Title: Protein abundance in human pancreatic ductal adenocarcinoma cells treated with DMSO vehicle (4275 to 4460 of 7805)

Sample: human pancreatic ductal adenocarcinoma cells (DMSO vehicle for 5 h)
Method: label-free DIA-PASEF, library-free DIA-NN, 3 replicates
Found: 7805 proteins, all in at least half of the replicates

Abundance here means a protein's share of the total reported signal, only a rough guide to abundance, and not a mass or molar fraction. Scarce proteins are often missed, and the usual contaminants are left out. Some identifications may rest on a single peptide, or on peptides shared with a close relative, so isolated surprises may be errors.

Rank	Gene	Amount (ppm)
4275	FUT11	18
4276	BUB1B	18
4277	SPTBN2	18
4278	TRADD	18
4279	ENOSF1	18
4280	NMNAT1	18
4281	SOAT1	18
4282	WDR24	18
4283	BRMS1	18
4284	FRMD8	18
4285	EML3	18
4286	NT5DC3	18
4287	MMAB	18
4288	RLIG1	18
4289	GRAMD1A	18
4290	NMI	18
4291	VANGL1	18
4292	CASP6	18
4293	SLMAP	18
4294	COG1	18
4295	PPP3CB	18
4296	HMMR	18
4297	TOR1AIP2	18
4298	PRCC	18
4299	UQCRH	18
4300	ALDH3B1	18
4301	COG7	18
4302	DPCD	18
4303	SETDB1	18
4304	DENND10P1/DENND10	18
4305	RCCD1	18
4306	METTL9	18
4307	TSEN15	18
4308	GATAD2B	18
4309	CDC25C	18
4310	MPZL1	18
4311	MPHOSPH6	18
4312	TBC1D10B	18
4313	FAM83D	18
4314	STRN4	18
4315	GOSR2	18
4316	DSP	18
4317	GPATCH11	18
4318	NEDD4L	18
4319	INTS7	18
4320	H2AC20/H2AC18	18
4321	TUBGCP3	18
4322	MYCBP2	18
4323	GDAP2	18
4324	ARHGEF11	18
4325	TONSL	18
4326	TAGLN	18
4327	STK10	18
4328	PHF3	18
4329	FAM53C	18
4330	NUSAP1	18
4331	UAP1L1	18
4332	ARL15	18
4333	NCK2	18
4334	TAF5	18
4335	CEP250	18
4336	INTS8	18
4337	PRMT7	18
4338	BET1L	18
4339	MED1	18
4340	FKBP9	18
4341	PI4KA	18
4342	BAG5	18
4343	TUBGCP4	18
4344	SNX8	18
4345	LRCH3	18
4346	MED27	18
4347	IGF1R	18
4348	GPATCH2	18
4349	GSPT2	18
4350	CLP1	18
4351	ANTXR1	18
4352	MRPS34	18
4353	CDCA7	18
4354	F8A1	18
4355	AMFR	18
4356	BRD9	18
4357	USP25	18
4358	CPNE8	18
4359	COG3	18
4360	TOR3A	18
4361	TJAP1	18
4362	CEP192	18
4363	PKP4	18
4364	RBM6	18
4365	TSR3	18
4366	MRPL14	18
4367	MBD1	18
4368	ERAP2	17
4369	VAMP4	17
4370	ZMYM2	17
4371	TSEN54	17
4372	NDRG2	17
4373	C15orf40	17
4374	ZNF292	17
4375	ATN1	17
4376	DHX40	17
4377	OSTM1	17
4378	BAP1	17
4379	PRPF38B	17
4380	NUDT8	17
4381	GBP2	17
4382	NSUN6	17
4383	CNBP	17
4384	CPAP	17
4385	PLTP	17
4386	USF2	17
4387	FAM83H	17
4388	NOS1AP	17
4389	ERO1B	17
4390	GCLC	17
4391	GUSB	17
4392	MARK2	17
4393	TFPT	17
4394	INTS6	17
4395	VPS36	17
4396	GOSR1	17
4397	CENPV	17
4398	SPOP	17
4399	ELP6	17
4400	MTO1	17
4401	XXYLT1	17
4402	CLMN	17
4403	PLA2G15	17
4404	NME7	17
4405	MYO1D	17
4406	SPATC1L	17
4407	QRICH1	17
4408	MRM2	17
4409	ANKRD27	17
4410	CHMP2A	17
4411	AGPAT1	17
4412	HDHD3	17
4413	JMJD4	17
4414	ZNF512	17
4415	UQCC2	17
4416	BAG4	17
4417	NUDT12	17
4418	TRIM26	17
4419	BLOC1S3	17
4420	COMMD6	17
4421	PGK2	17
4422	APBB1	17
4423	COX11	17
4424	OSBPL5	17
4425	NCOR1	17
4426	RNF5	17
4427	LCMT2	17
4428	TRAPPC6B	17
4429	PHC3	17
4430	TSPAN9	17
4431	SLC27A1	17
4432	GTPBP8	17
4433	ZCCHC17	17
4434	PPP1R37	17
4435	ELAC1	17
4436	PSMB9	17
4437	TOP3B	17
4438	MALSU1	17
4439	CSTF2T	17
4440	COMMD4	17
4441	SCML2	17
4442	PSMG4	17
4443	UQCR10	17
4444	MMGT1	17
4445	CHST14	17
4446	ITGB3	17
4447	CMTM6	17
4448	ARHGEF16	17
4449	MED12	17
4450	TARS3	17
4451	JUNB	17
4452	LIG1	17
4453	WDR41	17
4454	IRS1	17
4455	MTFMT	17
4456	TTC21B	17
4457	ZNG1B/ZNG1A	17
4458	TLK2	17
4459	CAMK1	17
4460	ZBTB33	17